**ZMO1055 Diguanylate cyclase/phosphodiesterase, Zymomonas mobilis**

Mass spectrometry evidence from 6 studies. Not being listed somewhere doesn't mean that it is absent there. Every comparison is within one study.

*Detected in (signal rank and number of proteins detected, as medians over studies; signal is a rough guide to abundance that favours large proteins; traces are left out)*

  cultured cells: rank 850 of 1500 (5 studies, 760 to 970)

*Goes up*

  oxygen exposure for 120 min vs anaerobic time zero [Zymomonas mobilis ZM4 cultures in minimal glucose medium]: 1.5x (n=3)
  minimal vs rich medium, anaerobic, stationary phase [Zymomonas mobilis ZM4 cells grown in minimal medium with glucose vs Zymomonas mobilis ZM4 cells grown in rich medium with glucose]: 1.8x (n=3)

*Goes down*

  lignocellulose-derived inhibitors vs none, mid-glucose phase [xylose-utilizing Zymomonas mobilis 2032 cells fermenting synthetic hydrolysate]: 1.5x (n=3)
  25% hydrolysate vs minimal medium [Zymomonas mobilis ZM4 cultures grown anaerobically]: 1.9x (n=3)
  50% hydrolysate vs minimal medium [Zymomonas mobilis ZM4 cultures grown anaerobically]: 2.4x (n=3)
  100% hydrolysate vs minimal medium [Zymomonas mobilis ZM4 cultures grown anaerobically]: 2.8x (n=3)
  0.15 M isobutanol vs untreated minimal medium [Zymomonas mobilis ZM4 cultures grown anaerobically]: 2.9x (n=4)